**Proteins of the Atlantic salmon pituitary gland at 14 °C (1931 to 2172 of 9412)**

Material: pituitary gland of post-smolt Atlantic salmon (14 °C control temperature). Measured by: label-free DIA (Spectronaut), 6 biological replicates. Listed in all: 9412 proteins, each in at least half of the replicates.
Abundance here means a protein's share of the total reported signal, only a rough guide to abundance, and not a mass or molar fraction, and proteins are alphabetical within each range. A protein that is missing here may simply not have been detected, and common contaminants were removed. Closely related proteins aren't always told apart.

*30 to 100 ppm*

| Gene name | Name |
| --- | --- |
| ANGT | Angiotensinogen |
| ARL9 | ADP-ribosylation factor-like protein 9 |
| astn1 | Astrotactin-1 isoform X1 |
| ATG7 | Ubiquitin-like modifier-activating enzyme ATG7 |
| atp9b | Phospholipid-transporting ATPase |
| BCAT1 | Branched-chain-amino-acid aminotransferase |
| bgn | Biglycan |
| c5 | Complement C5 |
| CALR | Calreticulin |
| CART | Cocaine- and amphetamine-regulated transcript precursor |
| cf12 | Cofilin 2 |
| cfi | Complement factor I |
| CLIC4 | Chloride intracellular channel protein |
| CO7 | Complement component C7 |
| CSK21 | Casein kinase II subunit alpha |
| ddrgk1 | DDRGK domain-containing protein 1 |
| ddx3x | RNA helicase |
| decr2 | Peroxisomal 2,4-dienoyl-CoA reductase [(3E)-enoyl-CoA-producing] |
| dhx30 | RNA helicase |
| ech1 | Delta(3,5)-Delta(2,4)-dienoyl-CoA isomerase, mitochondrial |
| EI2BB | Translation initiation factor eIF-2B subunit beta |
| EIF3J | Eukaryotic translation initiation factor 3 subunit J |
| F13A | Coagulation factor XIII A chain |
| faf2 | FAS-associated factor 2 |
| HIBCH | 3-hydroxyisobutyryl-CoA hydrolase |
| HNRDL | Heterogeneous nuclear ribonucleoprotein D-like |
| hnrh3 | Heterogeneous nuclear ribonucleoprotein H3 isoform X1 |
| hnrnpl | Heterogeneous nuclear ribonucleoprotein L isoform X1 |
| IF1AX | Eukaryotic translation initiation factor 4C |
| IMPA1 | Inositol-1-monophosphatase |
| LAP2 | Lamina-associated polypeptide 2 isoform beta |
| LGI1 | Leucine-rich glioma-inactivated protein 1 |
| lkha4 | Leukotriene A(4) hydrolase |
| LOC100136520 | Synapsin-2 isoform X1 |
| LOC100196663 | Adenosine kinase |
| LOC100286671 | FAD synthase |
| LOC100380625 | Spectrin beta chain |
| LOC100380675 | Neural cell adhesion molecule L1-like protein isoform X1 |
| LOC100380756 | Carboxylic ester hydrolase |
| LOC106560285 | Nucleoprotein TPR |
| LOC106561003 | Golgi apparatus protein 1 |
| LOC106561018 | Cytosolic 5'-nucleotidase 1A-like |
| LOC106561350 | CCR4-NOT transcription complex subunit 1-like isoform X1 |
| LOC106561556 | Testin |
| LOC106561613 | Transmembrane protein 263-like |
| LOC106561980 | Dynein light intermediate chain |
| LOC106562262 | Methenyltetrahydrofolate synthase domain-containing protein |
| LOC106562677 | Hepatoma-derived growth factor-related protein 3-like |
| LOC106562968 | Microtubule-associated protein 1B-like |
| LOC106563268 | Astrotactin-2-like isoform X1 |
| LOC106563865 | NAD kinase 2, mitochondrial |
| LOC106564013 | Eukaryotic translation initiation factor 3 subunit B |
| LOC106564875 | Ubiquitin carboxyl-terminal hydrolase 34-like |
| LOC106564899 | Nascent polypeptide-associated complex subunit alpha, muscle-specific form-like |
| LOC106564925 | Neuronal pentraxin-1-like |
| LOC106565016 | RNA-binding protein 39-like isoform X1 |
| LOC106565061 | Dystroglycan 1 |
| LOC106565228 | Intermediate filament protein ON3-like |
| LOC106565329 | Calcium-dependent secretion activator 1-like isoform X1 |
| LOC106565453 | LIM domain and actin-binding protein 1-like isoform X1 |
| LOC106565464 | RNA-binding motif, single-stranded-interacting protein 2-like isoform X1 |
| LOC106565517 | SWI/SNF complex subunit SMARCC2-like isoform X1 |
| LOC106565677 | Methylosome protein 50-like |
| LOC106565822 | Inter-alpha-trypsin inhibitor heavy chain H3-like isoform X1 |
| LOC106565886 | Heterochromatin protein 1-binding protein 3-like |
| LOC106566304 | Laminin subunit alpha-5-like |
| LOC106566441 | Syntenin-1-like |
| LOC106566785 | Inosine-5'-monophosphate dehydrogenase |
| LOC106566958 | Protein RER1 |
| LOC106567056 | Extended synaptotagmin-1-like isoform X1 |
| LOC106567133 | 45 kDa calcium-binding protein |
| LOC106567201 | Tyrosine-protein phosphatase non-receptor type |
| LOC106567868 | Connector enhancer of kinase suppressor of ras 2-like isoform X1 |
| LOC106567957 | Coxsackievirus and adenovirus receptor homolog |
| LOC106568865 | UBX domain-containing protein 7-like |
| LOC106570129 | RNA helicase |
| LOC106570403 | 60S acidic ribosomal protein P1 |
| LOC106570475 | Protein argonaute-2 |
| LOC106571276 | Heterogeneous nuclear ribonucleoprotein Q-like isoform X1 |
| LOC106571543 | Hydroxymethylglutaryl-CoA synthase |
| LOC106571633 | 3'(2'),5'-bisphosphate nucleotidase 1-like |
| LOC106571944 | RNA helicase |
| LOC106572186 | Agrin |
| LOC106572271 | cAMP-dependent protein kinase type II-beta regulatory subunit-like isoform X1 |
| LOC106573329 | ADP-ribosylation factor-like protein 1 |
| LOC106573361 | GTPase HRas-like |
| LOC106574254 | Abl interactor 2-like isoform X1 |
| LOC106574392 | Ladderlectin-like |
| LOC106575442 | Glycogenin-1-like isoform X1 |
| LOC106576022 | Serine-threonine kinase receptor-associated protein-like |
| LOC106576070 | Non-muscle caldesmon-like isoform X1 |
| LOC106576198 | Inter-alpha-trypsin inhibitor heavy chain H2-like |
| LOC106576486 | Protein arginine N-methyltransferase 8-B-like |
| LOC106577251 | Eukaryotic translation initiation factor 4E-like isoform X1 |
| LOC106577549 | Sex hormone-binding globulin-like |
| LOC106577801 | GMP reductase |
| LOC106577840 | UPF0687 protein C20orf27 homolog |
| LOC106578380 | Phosphatidylinositol 5-phosphate 4-kinase type-2 alpha isoform X1 |
| LOC106578501 | Dihydropyrimidine dehydrogenase |
| LOC106578876 | WW domain-binding protein 2-like |
| LOC106578890 | Snaclec 1-like |
| LOC106579570 | Regulating synaptic membrane exocytosis protein 2-like isoform X1 |
| LOC106579615 | Polyadenylate-binding protein 2-like isoform X1 |
| LOC106579938 | Malectin-like |
| LOC106580346 | S-adenosylmethionine synthase |
| LOC106580492 | AP-3 complex subunit mu-2-like isoform X1 |
| LOC106580517 | Serine/threonine-protein phosphatase |
| LOC106580748 | RNA-binding protein Nova-1-like isoform X1 |
| LOC106580821 | Transgelin |
| LOC106580880 | B-cell CLL/lymphoma 7 protein family member B-B-like isoform X1 |
| LOC106580937 | Alpha-2-macroglobulin-like |
| LOC106581974 | Lysosome-associated membrane glycoprotein 1-like |
| LOC106582306 | Signal transducing adapter molecule 2-like |
| LOC106582463 | Interferon-inducible double-stranded RNA-dependent protein kinase activator A homolog |
| LOC106582557 | Unconventional myosin-X-like |
| LOC106582566 | ATP-dependent 6-phosphofructokinase |
| LOC106583332 | ADP-ribosylation factor GTPase-activating protein 1-like isoform X1 |
| LOC106583443 | Inter-alpha-trypsin inhibitor heavy chain H3-like isoform X1 |
| LOC106583520 | Prolargin-like |
| LOC106583642 | thioredoxin-disulfide reductase |
| LOC106584303 | Kininogen |
| LOC106584375 | DNA-binding protein RFX2 isoform X1 |
| LOC106584550 | Alpha-aminoadipic semialdehyde synthase, mitochondrial-like |
| LOC106585071 | Proliferating cell nuclear antigen |
| LOC106585677 | Small G protein signaling modulator 1-like isoform X1 |
| LOC106586346 | DnaJ homolog subfamily B member 11-like |
| LOC106586637 | Lysophosphatidic acid phosphatase type 6-like |
| LOC106586971 | Bromodomain-containing protein 3-like isoform X1 |
| LOC106587349 | Ubiquitin carboxyl-terminal hydrolase |
| LOC106587750 | Tumor suppressor p53-binding protein 1-like |
| LOC106588160 | 26S proteasome non-ATPase regulatory subunit 4 |
| LOC106588378 | Major histocompatibility complex class I-related gene protein-like isoform X1 |
| LOC106588509 | Double-strand-break repair protein rad21 homolog |
| LOC106588808 | Dynein light intermediate chain |
| LOC106589470 | WW domain-binding protein 2-like |
| LOC106591177 | ubiquitinyl hydrolase 1 |
| LOC106591329 | Aspartate aminotransferase |
| LOC106593600 | Poly(A)-specific ribonuclease PARN |
| LOC106593764 | Receptor-type tyrosine-protein phosphatase-like N |
| LOC106595170 | Caspase recruitment domain-containing protein 11-like |
| LOC106596619 | Gamma-soluble NSF attachment protein-like |
| LOC106597294 | Collagen alpha-1(VI) chain-like |
| LOC106598067 | Paraoxonase |
| LOC106599100 | Nucleoprotein TPR |
| LOC106599468 | Receptor-type tyrosine-protein phosphatase N2-like isoform X1 |
| LOC106599529 | receptor protein-tyrosine kinase |
| LOC106599664 | Laminin subunit alpha-3-like isoform X1 |
| LOC106599679 | Beta-soluble NSF attachment protein-like isoform X1 |
| LOC106599706 | Cadherin-2-like |
| LOC106600722 | Serine/threonine-protein phosphatase |
| LOC106600820 | Junction plakoglobin-like isoform X1 |
| LOC106600844 | Coatomer subunit zeta |
| LOC106601115 | Pinin |
| LOC106601225 | RNA helicase |
| LOC106601544 | ER membrane protein complex subunit 10-like |
| LOC106602291 | Bifunctional 3'-phosphoadenosine 5'-phosphosulfate synthase 1-like |
| LOC106602337 | protein-histidine N-methyltransferase |
| LOC106602580 | NADH dehydrogenase [ubiquinone] iron-sulfur protein 8, mitochondrial |
| LOC106603271 | acetyl-CoA carboxylase |
| LOC106603334 | Plastin-3 |
| LOC106604087 | Plastin-3-like |
| LOC106604228 | Heat shock 70 kDa protein 4-like isoform X1 |
| LOC106604709 | Atlastin-3-like |
| LOC106605406 | Poliovirus receptor-like isoform X1 |
| LOC106605789 | NADH dehydrogenase [ubiquinone] flavoprotein 1, mitochondrial |
| LOC106605865 | [tau protein] kinase |
| LOC106606490 | Heat shock 70 kDa protein 12A-like isoform X1 |
| LOC106606585 | TOM1-like protein 2 |
| LOC106606767 | Uncharacterized protein LOC106606767 |
| LOC106607177 | Neuroendocrine convertase 2-like isoform X1 |
| LOC106607745 | Ankyrin-3-like isoform X1 |
| LOC106608030 | Golgi resident protein GCP60-like isoform X1 |
| LOC106608119 | Heterogeneous nuclear ribonucleoprotein U-like |
| LOC106608134 | Serine/threonine protein phosphatase 2A regulatory subunit |
| LOC106608850 | Apoptotic chromatin condensation inducer in the nucleus-like isoform X1 |
| LOC106608960 | Dynactin subunit 1 |
| LOC106609131 | Transportin-3-like |
| LOC106609216 | Single-stranded DNA-binding protein, mitochondrial-like |
| LOC106609479 | Sm protein F |
| LOC106610436 | Zinc finger protein 638-like isoform X1 |
| LOC106610594 | cyclic pyranopterin monophosphate synthase |
| LOC106610815 | Serine/arginine repetitive matrix protein 1-like isoform X2 |
| LOC106610995 | Heat shock 70 kDa protein 4L-like isoform X1 |
| LOC106612814 | Flotillin |
| LOC106613145 | von Willebrand factor A domain-containing protein 5A-like isoform X1 |
| LOC106613295 | Annexin |
| LSM4 | U6 snRNA-associated Sm-like protein LSm4 |
| M2OM | Mitochondrial 2-oxoglutarate/malate carrier protein |
| map1a | Microtubule-associated protein 1A isoform X1 |
| mfap1 | Microfibrillar-associated protein 1 |
| MRT4 | Ribosome assembly factor mrt4 |
| MSRA | peptide-methionine (S)-S-oxide reductase |
| nagk | N-acetyl-D-glucosamine kinase |
| NDUA6 | NADH dehydrogenase [ubiquinone] 1 alpha subcomplex subunit 6 |
| NDUAB | NADH dehydrogenase [ubiquinone] 1 alpha subcomplex subunit 11 |
| nhlrc2 | NHL repeat-containing protein 2 |
| NO29 | Nucleoplasmin-like protein NO29 |
| nrf1 | Nuclear respiratory factor 1 isoform X5 |
| OTUB1 | Ubiquitin thioesterase |
| PAK3 | non-specific serine/threonine protein kinase |
| pdcd5 | Programmed cell death protein 5 isoform X1 |
| PECR | Peroxisomal trans-2-enoyl-CoA reductase |
| PGS2 | Decorin |
| PHT4 | 4,5-dihydroxyphthalate dehydrogenase |
| PLOD3 | procollagen-lysine 5-dioxygenase |
| PLPP | Pyridoxal phosphate phosphatase |
| polb | DNA polymerase |
| PPIH | Peptidyl-prolyl cis-trans isomerase |
| proc | Vitamin K-dependent protein C |
| PRP19 | Pre-mRNA-processing factor 19 |
| prps1 | ribose-phosphate diphosphokinase |
| PSA2 | Proteasome subunit alpha type |
| psmg2 | Proteasome assembly chaperone 2 |
| rala | Ras-related protein Ral-A |
| rfa1 | Replication protein A subunit |
| ric8a | Synembryn |
| RLA2 | 60S acidic ribosomal protein P2 |
| rnmt | mRNA cap guanine-N7 methyltransferase |
| RPAB1 | DNA-directed RNA polymerase II subunit E |
| RPB7 | DNA-directed RNA polymerase subunit |
| RU2B | U2 small nuclear ribonucleoprotein B |
| RUXF | Sm protein F |
| RWDD1 | RWD domain-containing protein 1 |
| sltm | SAFB-like transcription modulator |
| SPT4H | Transcription elongation factor SPT4 |
| srp68 | Signal recognition particle subunit SRP68 |
| st2s2 | Sulfotransferase |
| stra6 | Stimulated by retinoic acid gene 6 protein homolog |
| stxbp5 | Syntaxin-binding protein 5 isoform X1 |
| synj1 | phosphoinositide 5-phosphatase |
| synm | Synemin |
| TADBP | TAR DNA-binding protein 43 |
| TMEDA | Transmembrane emp24 domain-containing protein 10 |
| tmm49 | Transmembrane protein 49 isoform X1 |
| TPP1 | Tripeptidyl-peptidase 1 |
| TPPC3 | Trafficking protein particle complex subunit |
| TR112 | Multifunctional methyltransferase subunit TRM112-like protein |
| tsn | Translin |
| ttr | Transthyretin |
| unc45a | Protein unc-45 homolog A |
| WDR82 | WD repeat-containing protein 82 |
| YIPF3 | Protein YIPF3 |